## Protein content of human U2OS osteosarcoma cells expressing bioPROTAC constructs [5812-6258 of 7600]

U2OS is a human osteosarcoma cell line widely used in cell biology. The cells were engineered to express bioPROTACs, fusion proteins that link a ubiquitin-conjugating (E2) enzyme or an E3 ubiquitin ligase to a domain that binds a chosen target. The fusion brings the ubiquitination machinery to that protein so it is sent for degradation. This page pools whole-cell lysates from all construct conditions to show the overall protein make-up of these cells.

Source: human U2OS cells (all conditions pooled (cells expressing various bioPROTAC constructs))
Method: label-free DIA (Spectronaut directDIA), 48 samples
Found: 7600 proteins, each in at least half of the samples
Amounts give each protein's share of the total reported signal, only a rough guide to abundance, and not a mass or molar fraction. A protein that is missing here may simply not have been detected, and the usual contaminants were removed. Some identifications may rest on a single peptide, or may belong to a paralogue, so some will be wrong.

| gene name | description | abundance (ppm) |
| --- | --- | --- |
| ALMS1 | Centrosome-associated protein ALMS1 | 6.1 |
| KLC3 | Kinesin light chain 3 | 6.1 |
| SLC6A9 | Sodium- and chloride-dependent glycine transporter 1 | 6.1 |
| TIPIN | TIMELESS-interacting protein | 6.1 |
| LPCAT3 | Lysophospholipid acyltransferase 5 | 6.1 |
| CBX2 | Chromobox protein homolog 2 | 6.1 |
| CARMIL1 | F-actin-uncapping protein LRRC16A | 6.1 |
| CDC25C | M-phase inducer phosphatase 3 | 6.1 |
| KHNYN | Protein KHNYN | 6.1 |
| KDM1B | Lysine-specific histone demethylase 2 | 6.1 |
| MEX3D | RNA-binding protein MEX3D | 6.1 |
| AP4E1 | AP-4 complex subunit epsilon-1 | 6.1 |
| SHKBP1 | SH3KBP1-binding protein 1 | 6.1 |
| AXIN1 | Axin-1 | 6.1 |
| CDK5 | Cyclin-dependent kinase 5 | 6.1 |
| LRBA | Lipopolysaccharide-responsive and beige-like anchor protein | 6.1 |
| KCTD12 | BTB/POZ domain-containing protein KCTD12 | 6.1 |
| BCAR3 | Breast cancer anti-estrogen resistance protein 3 | 6.1 |
| TOP3B | DNA topoisomerase 3-beta-1 | 6.1 |
| CD70 | CD70 antigen | 6.1 |
| TTC17 | Tetratricopeptide repeat protein 17 | 6.1 |
| XAGE1A | X antigen family member 1 | 6.1 |
| SECISBP2L | Selenocysteine insertion sequence-binding protein 2-like | 6.1 |
| WRN | Bifunctional 3'-5' exonuclease/ATP-dependent helicase WRN | 6.1 |
| JADE3 | Protein Jade-3 | 6.1 |
| SUFU | Suppressor of fused homolog | 6.1 |
| FBH1 | F-box DNA helicase 1 | 6.1 |
| DCAF10 | DDB1- and CUL4-associated factor 10 | 6.1 |
| PSMB9 | Proteasome subunit beta type-9 | 6.1 |
| TAF1 | Transcription initiation factor TFIID subunit 1 | 6.1 |
| APPL2 | DCC-interacting protein 13-beta | 6.1 |
| TRIT1 | tRNA dimethylallyltransferase | 6.1 |
| TSPYL2 | Testis-specific Y-encoded-like protein 2 | 6.1 |
| CENPV | Centromere protein V | 6 |
| RANGRF | Ran guanine nucleotide release factor | 6 |
| PHAF1 | Phagosome assembly factor 1 | 6 |
| GAMT | Guanidinoacetate N-methyltransferase | 6 |
| UBXN4 | UBX domain-containing protein 4 | 6 |
| DAAM1 | Disheveled-associated activator of morphogenesis 1 | 6 |
| ZFAND2B | AN1-type zinc finger protein 2B | 6 |
| CEP250 | Centrosome-associated protein CEP250 | 6 |
| CENPQ | Centromere protein Q | 6 |
| ZNF451 | E3 SUMO-protein ligase ZNF451 | 6 |
| CROCC | Rootletin | 6 |
| FHIP1B | FHF complex subunit HOOK-interacting protein 1B | 6 |
| SRP19 | Signal recognition particle 19 kDa protein | 6 |
| GKAP1 | G kinase-anchoring protein 1 | 6 |
| STX1A | Syntaxin-1A | 6 |
| NGFR | Tumor necrosis factor receptor superfamily member 16 | 6 |
| CYP20A1 | Cytochrome P450 20A1 | 6 |
| CD109 | CD109 antigen | 6 |
| TMEM104 | Transmembrane protein 104 | 6 |
| AP5M1 | AP-5 complex subunit mu-1 | 6 |
| ASRGL1 | Isoaspartyl peptidase/L-asparaginase | 6 |
| CEP350 | Centrosome-associated protein 350 | 6 |
| ERG28 | Ergosterol biosynthetic protein 28 homolog | 6 |
| ATP5MF | ATP synthase F(0) complex subunit f, mitochondrial | 6 |
| TBC1D2 | TBC1 domain family member 2A | 6 |
| COL6A3 | Collagen alpha-3(VI) chain | 6 |
| RLF | Zinc finger protein Rlf | 6 |
| MYC | Myc proto-oncogene protein | 6 |
| UPRT | Uracil phosphoribosyltransferase homolog | 6 |
| POLR3K | DNA-directed RNA polymerase III subunit RPC10 | 6 |
| MACO1 | Macoilin | 6 |
| MAPK9 | Mitogen-activated protein kinase 9 | 6 |
| AMD1 | S-adenosylmethionine decarboxylase proenzyme | 6 |
| KLHL11 | Kelch-like protein 11 | 6 |
| SLC19A1 | Reduced folate transporter | 6 |
| RUNX2 | Runt-related transcription factor 2 | 6 |
| CLDND1 | Claudin domain-containing protein 1 | 6 |
| ZNF444 | Zinc finger protein 444 | 6 |
| TMEM50A | Transmembrane protein 50A | 6 |
| PPM1D | Protein phosphatase 1D | 5.9 |
| PRKCZ | Protein kinase C zeta type | 5.9 |
| ATAD5 | ATPase family AAA domain-containing protein 5 | 5.9 |
| DIS3L | DIS3-like exonuclease 1 | 5.9 |
| KDM5A | Lysine-specific demethylase 5A | 5.9 |
| NFAT5 | Nuclear factor of activated T-cells 5 | 5.9 |
| TTK | Dual specificity protein kinase TTK | 5.9 |
| MAP3K6 | Mitogen-activated protein kinase kinase kinase 6 | 5.9 |
| AFF1 | AF4/FMR2 family member 1 | 5.9 |
| KCTD5 | BTB/POZ domain-containing protein KCTD5 | 5.9 |
| COQ8A | Atypical kinase COQ8A, mitochondrial | 5.9 |
| TRAPPC10 | Trafficking protein particle complex subunit 10 | 5.9 |
| MED21 | Mediator of RNA polymerase II transcription subunit 21 | 5.9 |
| KDM3A | Lysine-specific demethylase 3A | 5.9 |
| FRMD6 | FERM domain-containing protein 6 | 5.9 |
| AMOTL2 | Angiomotin-like protein 2 | 5.9 |
| ERF | ETS domain-containing transcription factor ERF | 5.9 |
| WDR76 | WD repeat-containing protein 76 | 5.9 |
| GLMN | Glomulin | 5.9 |
| AP3M2 | AP-3 complex subunit mu-2 | 5.9 |
| AP5B1 | AP-5 complex subunit beta-1 | 5.9 |
| CETN3 | Centrin-3 | 5.9 |
| C15orf39 | Uncharacterized protein C15orf39 | 5.9 |
| CLIC3 | Chloride intracellular channel protein 3 | 5.9 |
| RIC8B | Chaperone Ric-8B | 5.9 |
| ITGB1BP1 | Integrin beta-1-binding protein 1 | 5.9 |
| TBC1D7 | TBC1 domain family member 7 | 5.9 |
| GSE1 | Genetic suppressor element 1 | 5.9 |
| SNIP1 | Smad nuclear-interacting protein 1 | 5.9 |
| DMTN | Dematin | 5.8 |
| EIF4E2 | Eukaryotic translation initiation factor 4E type 2 | 5.8 |
| TCF12 | Transcription factor 12 | 5.8 |
| DXO | Decapping and exoribonuclease protein | 5.8 |
| BTBD10 | BTB/POZ domain-containing protein 10 | 5.8 |
| ZFP64 | Zinc finger protein 64 | 5.8 |
| ANAPC2 | Anaphase-promoting complex subunit 2 | 5.8 |
| TAMM41 | Phosphatidate cytidylyltransferase, mitochondrial | 5.8 |
| SLC25A32 | Solute carrier family 25 member 32 | 5.8 |
| MARF1 | Meiosis regulator and mRNA stability factor 1 | 5.8 |
| RSRC1 | Serine/Arginine-related protein 53 | 5.8 |
| SPRYD3 | SPRY domain-containing protein 3 | 5.8 |
| LIN9 | Protein lin-9 homolog | 5.8 |
| PSMG3 | Proteasome assembly chaperone 3 | 5.8 |
| TMLHE | Trimethyllysine dioxygenase, mitochondrial | 5.8 |
| PIKFYVE | 1-phosphatidylinositol 3-phosphate 5-kinase | 5.8 |
| AMACR | Alpha-methylacyl-CoA racemase | 5.8 |
| STAMBPL1 | AMSH-like protease | 5.8 |
| CYFIP2 | Cytoplasmic FMR1-interacting protein 2 | 5.8 |
| RHPN2 | Rhophilin-2 | 5.8 |
| SLX4 | Structure-specific endonuclease subunit SLX4 | 5.8 |
| CCDC14 | Coiled-coil domain-containing protein 14 | 5.8 |
| ATG12 | Ubiquitin-like protein ATG12 | 5.8 |
| ATP11A | Phospholipid-transporting ATPase IH | 5.8 |
| ZBTB9 | Zinc finger and BTB domain-containing protein 9 | 5.8 |
| SMAD5 | Mothers against decapentaplegic homolog 5 | 5.8 |
| ITM2B | Integral membrane protein 2B | 5.8 |
| JAK1 | Tyrosine-protein kinase JAK1 | 5.8 |
| TRNAU1AP | tRNA selenocysteine 1-associated protein 1 | 5.8 |
| PIK3CB | Phosphatidylinositol 4,5-bisphosphate 3-kinase catalytic subunit beta isoform | 5.8 |
| REPIN1 | DNA-binding protein REPIN1 | 5.8 |
| PSD3 | PH and SEC7 domain-containing protein 3 | 5.8 |
| FUCA1 | Tissue alpha-L-fucosidase | 5.8 |
| NUDT15 | Nucleotide triphosphate diphosphatase NUDT15 | 5.8 |
| DMXL1 | DmX-like protein 1 | 5.8 |
| MGAT5 | Alpha-1,6-mannosylglycoprotein 6-beta-N-acetylglucosaminyltransferase A | 5.8 |
| ZNHIT1 | Zinc finger HIT domain-containing protein 1 | 5.7 |
| FARP1 | FERM, ARHGEF and pleckstrin domain-containing protein 1 | 5.7 |
| BRI3BP | BRI3-binding protein | 5.7 |
| HPS6 | BLOC-2 complex member HPS6 | 5.7 |
| Mgu | Uroporphyrinogen-III synthase | 5.7 |
| FUT11 | GDP-fucose protein O-fucosyltransferase 4 | 5.7 |
| ATPAF1 | ATP synthase mitochondrial F1 complex assembly factor 1 | 5.7 |
| PTPMT1 | Phosphatidylglycerophosphatase and protein-tyrosine phosphatase 1 | 5.7 |
| JAZF1 | Juxtaposed with another zinc finger protein 1 | 5.7 |
| MBLAC2 | Acyl-coenzyme A thioesterase MBLAC2 | 5.7 |
| MTMR3 | Phosphatidylinositol-3,5-bisphosphate 3-phosphatase MTMR3 | 5.7 |
| OLAH | S-acyl fatty acid synthase thioesterase, medium chain | 5.7 |
| CD274 | Programmed cell death 1 ligand 1 | 5.7 |
| ATL1 | Atlastin-1 | 5.7 |
| SENP6 | Sentrin-specific protease 6 | 5.7 |
| FGFR1OP2 | FGFR1 oncogene partner 2 | 5.7 |
| URGCP | Up-regulator of cell proliferation | 5.7 |
| GRK6 | G protein-coupled receptor kinase 6 | 5.7 |
| CLCN3 | H(+)/Cl(-) exchange transporter 3 | 5.7 |
| UQCC2 | Ubiquinol-cytochrome c reductase complex assembly factor 2 | 5.7 |
| SFXN4 | Sideroflexin-4 | 5.7 |
| INTS8 | Integrator complex subunit 8 | 5.7 |
| ZNF146 | Zinc finger protein OZF | 5.7 |
| IFIT5 | Interferon-induced protein with tetratricopeptide repeats 5 | 5.7 |
| VAV2 | Guanine nucleotide exchange factor VAV2 | 5.7 |
| FZD7 | Frizzled-7 | 5.7 |
| BCKDHB | 2-oxoisovalerate dehydrogenase subunit beta, mitochondrial | 5.7 |
| RNF187 | E3 ubiquitin-protein ligase RNF187 | 5.7 |
| POLR3E | DNA-directed RNA polymerase III subunit RPC5 | 5.6 |
| RABGAP1L | Rab GTPase-activating protein 1-like | 5.6 |
| DYSF | Dysferlin | 5.6 |
| DEGS1 | Sphingolipid delta(4)-desaturase DES1 | 5.6 |
| GSTA4 | Glutathione S-transferase A4 | 5.6 |
| PPP3CB | Serine/threonine-protein phosphatase 2B catalytic subunit beta isoform | 5.6 |
| SEMA7A | Semaphorin-7A | 5.6 |
| OCC1 | Overexpressed in colon carcinoma 1 protein | 5.6 |
| FUCA2 | Plasma alpha-L-fucosidase | 5.6 |
| SAMD9 | Sterile alpha motif domain-containing protein 9 | 5.6 |
| POLE2 | DNA polymerase epsilon subunit 2 | 5.6 |
| CHKA | Choline kinase alpha | 5.6 |
| METTL17 | Ribosome assembly protein METTL17, mitochondrial | 5.6 |
| KCTD3 | BTB/POZ domain-containing protein KCTD3 | 5.6 |
| GALC | Galactocerebrosidase | 5.6 |
| TBCK | TBC domain-containing protein kinase-like protein | 5.6 |
| CDK5RAP1 | Mitochondrial tRNA methylthiotransferase CDK5RAP1 | 5.6 |
| SAMD7 | Sterile alpha motif domain-containing protein 7 | 5.6 |
| PSRC1 | Proline/serine-rich coiled-coil protein 1 | 5.6 |
| CCNA2 | Cyclin-A2 | 5.6 |
| WDR59 | GATOR2 complex protein WDR59 | 5.6 |
| H2AC21 | Histone H2A type 2-B | 5.6 |
| PTX3 | Pentraxin-related protein PTX3 | 5.6 |
| CFAP97 | Cilia- and flagella-associated protein 97 | 5.6 |
| FASTKD1 | FAST kinase domain-containing protein 1, mitochondrial | 5.6 |
| HABP4 | Intracellular hyaluronan-binding protein 4 | 5.6 |
| GOLM2 | Protein GOLM2 | 5.6 |
| XPR1 | Solute carrier family 53 member 1 | 5.6 |
| PARVB | Beta-parvin | 5.6 |
| CUL7 | Cullin-7 | 5.6 |
| H6PD | GDH/6PGL endoplasmic bifunctional protein | 5.5 |
| GPBP1 | Vasculin | 5.5 |
| MTSS2 | Protein MTSS 2 | 5.5 |
| MAGEA12 | Melanoma-associated antigen 12 | 5.5 |
| GGNBP2 | Gametogenetin-binding protein 2 | 5.5 |
| KANSL1 | KAT8 regulatory NSL complex subunit 1 | 5.5 |
| APC | Adenomatous polyposis coli protein | 5.5 |
| LIN7A | Protein lin-7 homolog A | 5.5 |
| IFT81 | Intraflagellar transport protein 81 homolog | 5.5 |
| FAM98C | Protein FAM98C | 5.5 |
| MCRS1 | Microspherule protein 1 | 5.5 |
| MLST8 | Target of rapamycin complex subunit LST8 | 5.5 |
| HERC1 | Probable E3 ubiquitin-protein ligase HERC1 | 5.5 |
| ZNF691 | Zinc finger protein 691 | 5.5 |
| MED26 | Mediator of RNA polymerase II transcription subunit 26 | 5.5 |
| TSEN2 | tRNA-splicing endonuclease subunit Sen2 | 5.5 |
| STBD1 | Starch-binding domain-containing protein 1 | 5.5 |
| BTD | Biotinidase | 5.5 |
| EXTL2 | Exostosin-like 2 | 5.5 |
| LPCAT4 | Lysophospholipid acyltransferase LPCAT4 | 5.5 |
| WDR62 | WD repeat-containing protein 62 | 5.5 |
| SIRT2 | NAD-dependent protein deacetylase sirtuin-2 | 5.5 |
| METTL2B | tRNA N(3)-cytidine methyltransferase METTL2B | 5.5 |
| HPS4 | BLOC-3 complex member HPS4 | 5.5 |
| TRIB3 | Tribbles homolog 3 | 5.5 |
| ARHGEF26 | Rho guanine nucleotide exchange factor 26 | 5.5 |
| TRIM38 | E3 ubiquitin-protein ligase TRIM38 | 5.5 |
| NCBP2AS2 | Protein NCBP2AS2 | 5.5 |
| SPP2 | Secreted phosphoprotein 24 | 5.5 |
| GALNT1 | Polypeptide N-acetylgalactosaminyltransferase 1 | 5.5 |
| TLK1 | Serine/threonine-protein kinase tousled-like 1 | 5.5 |
| COPZ2 | Coatomer subunit zeta-2 | 5.5 |
| ITPKA | Inositol-trisphosphate 3-kinase A | 5.5 |
| RNF5 | E3 ubiquitin-protein ligase RNF5 | 5.5 |
| RASSF8 | Ras association domain-containing protein 8 | 5.4 |
| ACSF2 | Medium-chain acyl-CoA ligase ACSF2, mitochondrial | 5.4 |
| TMEM231 | Transmembrane protein 231 | 5.4 |
| HELZ2 | 3'-5' exoribonuclease HELZ2 | 5.4 |
| PLPP3 | Phospholipid phosphatase 3 | 5.4 |
| NHLRC3 | NHL repeat-containing protein 3 | 5.4 |
| SLC35E1 | Solute carrier family 35 member E1 | 5.4 |
| MBD4 | Methyl-CpG-binding domain protein 4 | 5.4 |
| TMPPE | Transmembrane protein with metallophosphoesterase domain | 5.4 |
| CACTIN | Splicing factor Cactin | 5.4 |
| DOCK4 | Dedicator of cytokinesis protein 4 | 5.4 |
| GDE1 | Glycerophosphodiester phosphodiesterase 1 | 5.4 |
| COBLL1 | Cordon-bleu protein-like 1 | 5.4 |
| TBC1D22B | TBC1 domain family member 22B | 5.4 |
| ARRB2 | Beta-arrestin-2 | 5.4 |
| TEX30 | Testis-expressed protein 30 | 5.4 |
| NSD1 | Histone-lysine N-methyltransferase, H3 lysine-36 specific | 5.4 |
| GZF1 | GDNF-inducible zinc finger protein 1 | 5.4 |
| SETD9 | SET domain-containing protein 9 | 5.4 |
| RFX5 | DNA-binding protein RFX5 | 5.4 |
| PRR14L | Protein PRR14L | 5.4 |
| MTCL1 | Microtubule cross-linking factor 1 | 5.4 |
| MYL4 | Myosin light chain 4 | 5.4 |
| ZNF608 | Zinc finger protein 608 | 5.4 |
| C1orf174 | UPF0688 protein C1orf174 | 5.4 |
| TMOD1 | Tropomodulin-1 | 5.4 |
| TMEM185A/TMEM185B | Transmembrane protein 185A | 5.4 |
| ZCCHC17 | Zinc finger CCHC domain-containing protein 17 | 5.4 |
| NDUFAF5 | Arginine-hydroxylase NDUFAF5, mitochondrial | 5.4 |
| XYLB | Xylulose kinase | 5.4 |
| PEX1 | Peroxisomal ATPase PEX1 | 5.4 |
| FHIP2B | FHF complex subunit HOOK-interacting protein 2B | 5.4 |
| EPC2 | Enhancer of polycomb homolog 2 | 5.4 |
| RIOK3 | Serine/threonine-protein kinase RIO3 | 5.4 |
| COQ3 | Ubiquinone biosynthesis O-methyltransferase, mitochondrial | 5.4 |
| FADD | FAS-associated death domain protein | 5.4 |
| APBB1 | Amyloid beta precursor protein binding family B member 1 | 5.4 |
| KCTD21 | BTB/POZ domain-containing protein KCTD21 | 5.4 |
| L3MBTL2 | Lethal(3)malignant brain tumor-like protein 2 | 5.4 |
| DVL1/DVL1P1 | Segment polarity protein dishevelled homolog DVL-1 | 5.4 |
| XPO6 | Exportin-6 | 5.4 |
| SLC4A2 | Anion exchange protein 2 | 5.3 |
| ALS2 | Alsin | 5.3 |
| WWP2 | NEDD4-like E3 ubiquitin-protein ligase WWP2 | 5.3 |
| P2RX4 | P2X purinoceptor 4 | 5.3 |
| STARD7 | StAR-related lipid transfer protein 7, mitochondrial | 5.3 |
| NARF | Nuclear prelamin A recognition factor | 5.3 |
| SLCO2A1 | Solute carrier organic anion transporter family member 2A1 | 5.3 |
| ZNF532 | Zinc finger protein 532 | 5.3 |
| DDX19B | ATP-dependent RNA helicase DDX19B | 5.3 |
| ZNF592 | Zinc finger protein 592 | 5.3 |
| FAAP100 | Fanconi anemia core complex-associated protein 100 | 5.3 |
| RREB1 | Ras-responsive element-binding protein 1 | 5.3 |
| PPFIA3 | Liprin-alpha-3 | 5.3 |
| NCOR1 | Nuclear receptor corepressor 1 | 5.3 |
| FIZ1 | Flt3-interacting zinc finger protein 1 | 5.3 |
| DTNB | Dystrobrevin beta | 5.3 |
| DNMT3A | DNA (cytosine-5)-methyltransferase 3A | 5.3 |
| TGOLN2 | Trans-Golgi network integral membrane protein 2 | 5.3 |
| ALG3 | Dol-P-Man:Man(5)GlcNAc(2)-PP-Dol alpha-1,3-mannosyltransferase | 5.3 |
| SLC25A20 | Mitochondrial carnitine/acylcarnitine carrier protein | 5.3 |
| ZNF346 | Zinc finger protein 346 | 5.3 |
| CCNL2 | Cyclin-L2 | 5.3 |
| TRIML2 | Probable E3 ubiquitin-protein ligase TRIML2 | 5.3 |
| HSPA1L | Heat shock 70 kDa protein 1-like | 5.3 |
| PKP3 | Plakophilin-3 | 5.3 |
| TNFRSF10B | Tumor necrosis factor receptor superfamily member 10B | 5.3 |
| FASTKD3 | FAST kinase domain-containing protein 3, mitochondrial | 5.3 |
| NECTIN1 | Nectin-1 | 5.3 |
| USP33 | Ubiquitin carboxyl-terminal hydrolase 33 | 5.3 |
| ZNF460 | Zinc finger protein 460 | 5.3 |
| CNNM4 | Metal transporter CNNM4 | 5.3 |
| CD82 | CD82 antigen | 5.2 |
| LBH | Protein LBH | 5.2 |
| MYO18B | Unconventional myosin-XVIIIb | 5.2 |
| USE1 | Vesicle transport protein USE1 | 5.2 |
| NFX1 | Transcriptional repressor NF-X1 | 5.2 |
| SUOX | Sulfite oxidase, mitochondrial | 5.2 |
| KLHL4 | Kelch-like protein 4 | 5.2 |
| SERPINE2 | Glia-derived nexin | 5.2 |
| ENPP1 | Ectonucleotide pyrophosphatase/phosphodiesterase family member 1 | 5.2 |
| TRAPPC9 | Trafficking protein particle complex subunit 9 | 5.2 |
| SLC38A10 | Solute carrier family 38 member 10 | 5.2 |
| ZFYVE26 | Zinc finger FYVE domain-containing protein 26 | 5.2 |
| CHD9 | Chromodomain-helicase-DNA-binding protein 9 | 5.2 |
| ERGIC2 | Endoplasmic reticulum-Golgi intermediate compartment protein 2 | 5.2 |
| NHSL1 | NHS-like protein 1 | 5.2 |
| TTL | Tubulin--tyrosine ligase | 5.2 |
| PTGR3 | Prostaglandin reductase 3 | 5.2 |
| PJA2 | E3 ubiquitin-protein ligase Praja-2 | 5.2 |
| UCKL1 | Uridine-cytidine kinase-like 1 | 5.2 |
| PAGE5 | P antigen family member 5 | 5.2 |
| PNPLA6 | Patatin-like phospholipase domain-containing protein 6 | 5.2 |
| C15orf61 | Uncharacterized protein C15orf61 | 5.2 |
| MAPDA | N6-Methyl-AMP deaminase | 5.1 |
| UPF3A | Regulator of nonsense transcripts 3A | 5.1 |
| DNAH9 | Dynein axonemal heavy chain 9 | 5.1 |
| VPS26C | Vacuolar protein sorting-associated protein 26C | 5.1 |
| FOXP4 | Forkhead box protein P4 | 5.1 |
| HSPA12A | Heat shock 70 kDa protein 12A | 5.1 |
| MAP4K2 | Mitogen-activated protein kinase kinase kinase kinase 2 | 5.1 |
| CROT | Peroxisomal carnitine O-octanoyltransferase | 5.1 |
| FANCE | Fanconi anemia group E protein | 5.1 |
| SLC43A3 | Equilibrative nucleobase transporter 1 | 5.1 |
| KDM2B | Lysine-specific demethylase 2B | 5.1 |
| CRTC1 | CREB-regulated transcription coactivator 1 | 5.1 |
| ETFDH | Electron transfer flavoprotein-ubiquinone oxidoreductase, mitochondrial | 5.1 |
| SLC6A6 | Sodium- and chloride-dependent taurine transporter | 5.1 |
| IQSEC2 | IQ motif and SEC7 domain-containing protein 2 | 5.1 |
| RNF10 | E3 ubiquitin-protein ligase RNF10 | 5.1 |
| SLC25A25 | Mitochondrial adenyl nucleotide antiporter SLC25A25 | 5.1 |
| LOXL4 | Lysyl oxidase homolog 4 | 5.1 |
| GARRE1 | Granule associated Rac and RHOG effector protein 1 | 5.1 |
| FBXL19 | F-box/LRR-repeat protein 19 | 5.1 |
| TNIP2 | TNFAIP3-interacting protein 2 | 5.1 |
| TAF1D | TATA box-binding protein-associated factor RNA polymerase I subunit D | 5.1 |
| PPOX | Protoporphyrinogen oxidase | 5.1 |
| PAN2 | PAN2-PAN3 deadenylation complex catalytic subunit PAN2 | 5.1 |
| HIF1AN | Hypoxia-inducible factor 1-alpha inhibitor | 5.1 |
| ZC4H2 | Zinc finger C4H2 domain-containing protein | 5.1 |
| HMGCL | Hydroxymethylglutaryl-CoA lyase, mitochondrial | 5.1 |
| OAS3 | 2'-5'-oligoadenylate synthase 3 | 5.1 |
| KAZN | Kazrin | 5 |
| MTMR14 | Phosphatidylinositol-3,5-bisphosphate 3-phosphatase MTMR14 | 5 |
| BOD1 | Biorientation of chromosomes in cell division protein 1 | 5 |
| LRRC14 | Leucine-rich repeat-containing protein 14 | 5 |
| VPS8 | Vacuolar protein sorting-associated protein 8 homolog | 5 |
| RNF11 | RING finger protein 11 | 5 |
| GPR89A/GPR89B | Golgi pH regulator A | 5 |
| LIPE | Hormone-sensitive lipase | 5 |
| ATG14 | Beclin 1-associated autophagy-related key regulator | 5 |
| MFSD10 | Major facilitator superfamily domain-containing protein 10 | 5 |
| INO80C | INO80 complex subunit C | 5 |
| MBLAC1 | Metallo-beta-lactamase domain-containing protein 1 | 5 |
| UGT8 | 2-hydroxyacylsphingosine 1-beta-galactosyltransferase | 5 |
| RBMS3 | RNA-binding motif, single-stranded-interacting protein 3 | 5 |
| SNX14 | Sorting nexin-14 | 5 |
| ARL6IP6 | ADP-ribosylation factor-like protein 6-interacting protein 6 | 5 |
| MAP2K7 | Dual specificity mitogen-activated protein kinase kinase 7 | 5 |
| PIGH | Phosphatidylinositol N-acetylglucosaminyltransferase subunit H | 5 |
| PHKB | Phosphorylase b kinase regulatory subunit beta | 5 |
| SCML2 | Sex comb on midleg-like protein 2 | 5 |
| TRIM24 | Transcription intermediary factor 1-alpha | 5 |
| ACTR6 | Actin-related protein 6 | 5 |
| CCNDBP1 | Cyclin-D1-binding protein 1 | 5 |
| PFKFB3 | 6-phosphofructo-2-kinase/fructose-2,6-bisphosphatase 3 | 5 |
| AP4S1 | AP-4 complex subunit sigma-1 | 5 |
| ING4 | Inhibitor of growth protein 4 | 5 |
| PIAS4 | E3 SUMO-protein ligase PIAS4 | 5 |
| DONSON | Protein downstream neighbor of Son | 5 |
| MED9 | Mediator of RNA polymerase II transcription subunit 9 | 5 |
| GPCPD1 | Glycerophosphocholine phosphodiesterase GPCPD1 | 5 |
| TSPAN14 | Tetraspanin-14 | 5 |
| OSBP2 | Oxysterol-binding protein 2 | 5 |
| ANKRD16 | Ankyrin repeat domain-containing protein 16 | 5 |
| RSAD1 | Radical S-adenosyl methionine domain-containing protein 1, mitochondrial | 5 |
| MTCL2 | Microtubule cross-linking factor 2 | 5 |
| UBE2B | Ubiquitin-conjugating enzyme E2 B | 5 |
| COQ7 | NADPH-dependent 3-demethoxyubiquinone 3-hydroxylase, mitochondrial | 5 |
| ZNF106 | Zinc finger protein 106 | 5 |
| ZNF462 | Zinc finger protein 462 | 5 |
| CDK8 | Cyclin-dependent kinase 8 | 4.9 |
| ARHGAP31 | Rho GTPase-activating protein 31 | 4.9 |
| ICE2 | Little elongation complex subunit 2 | 4.9 |
| EPB41L1 | Band 4.1-like protein 1 | 4.9 |
| HMGA2 | High mobility group protein HMGI-C | 4.9 |
| KIF18A | Kinesin-like protein KIF18A | 4.9 |
| PKIG | cAMP-dependent protein kinase inhibitor gamma | 4.9 |
| HASPIN | Serine/threonine-protein kinase haspin | 4.9 |
| PCBP4 | Poly(rC)-binding protein 4 | 4.9 |
| EME1 | Structure-specific endonuclease subunit EME1 | 4.9 |
| PLCB1 | 1-phosphatidylinositol 4,5-bisphosphate phosphodiesterase beta-1 | 4.9 |
| AGPAT5 | 1-acyl-sn-glycerol-3-phosphate acyltransferase epsilon | 4.9 |
| RRN3 | RNA polymerase I-specific transcription initiation factor RRN3 | 4.9 |
| FRMD5 | FERM domain-containing protein 5 | 4.9 |
| DNAJC11 | DnaJ homolog subfamily C member 11 | 4.9 |
| MTUS1 | Microtubule-associated tumor suppressor 1 | 4.9 |
| PLPP1 | Phospholipid phosphatase 1 | 4.9 |
| UQCC4 | Ubiquinol-cytochrome c reductase complex assembly factor 4 | 4.9 |
| EFNB1 | Ephrin-B1 | 4.9 |
| ZFAND2A | AN1-type zinc finger protein 2A | 4.9 |
| SGO1 | Shugoshin 1 | 4.9 |
| C7orf25 | UPF0415 protein C7orf25 | 4.9 |
| MRPL33 | Large ribosomal subunit protein bL33m | 4.9 |
| F8A1 | 40-kDa huntingtin-associated protein | 4.9 |
| KMT2D | Histone-lysine N-methyltransferase 2D | 4.9 |
| PATZ1 | POZ-, AT hook-, and zinc finger-containing protein 1 | 4.9 |
| ZNF732 | Zinc finger protein 732 | 4.9 |
| OSBPL11 | Oxysterol-binding protein-related protein 11 | 4.8 |
| SHPK | Sedoheptulokinase | 4.8 |
| PPTC7 | Protein phosphatase PTC7 homolog | 4.8 |
| QPRT | Nicotinate-nucleotide pyrophosphorylase [carboxylating] | 4.8 |
| NCOA6 | Nuclear receptor coactivator 6 | 4.8 |
| STEAP2 | Metalloreductase STEAP2 | 4.8 |
| SLFN14 | Protein SLFN14 | 4.8 |
| PLEKHB2 | Pleckstrin homology domain-containing family B member 2 | 4.8 |
| TRAPPC6B | Trafficking protein particle complex subunit 6B | 4.8 |
| KAT6A | Histone acetyltransferase KAT6A | 4.8 |
| TUBGCP6 | Gamma-tubulin complex component 6 | 4.8 |
| ZBTB21 | Zinc finger and BTB domain-containing protein 21 | 4.8 |
| TMEM245 | Transmembrane protein 245 | 4.8 |
| MIB1 | E3 ubiquitin-protein ligase MIB1 | 4.8 |
| REEP3 | Receptor expression-enhancing protein 3 | 4.8 |
| KCNAB1 | Voltage-gated potassium channel subunit beta-1 | 4.8 |
| NDOR1 | NADPH-dependent diflavin oxidoreductase 1 | 4.8 |
| MAPK12 | Mitogen-activated protein kinase 12 | 4.8 |
| GDPD5 | Glycerophosphodiester phosphodiesterase domain-containing protein 5 | 4.8 |
| SPRYD4 | SPRY domain-containing protein 4 | 4.8 |
| ZBTB20 | Zinc finger and BTB domain-containing protein 20 | 4.7 |
| TWNK | Twinkle mtDNA helicase | 4.7 |
| OASL | 2'-5'-oligoadenylate synthase-like protein | 4.7 |
| MPLKIP | M-phase-specific PLK1-interacting protein | 4.7 |
| DUS2 | tRNA-dihydrouridine(20) synthase [NAD(P)+]-like | 4.7 |
| TCEAL3 | Transcription elongation factor A protein-like 3 | 4.7 |
| ALKBH1 | Nucleic acid dioxygenase ALKBH1 | 4.7 |
| METTL4 | N(6)-adenine-specific methyltransferase METTL4 | 4.7 |
| GTF2E1 | General transcription factor IIE subunit 1 | 4.7 |
| CDCA4 | Cell division cycle-associated protein 4 | 4.7 |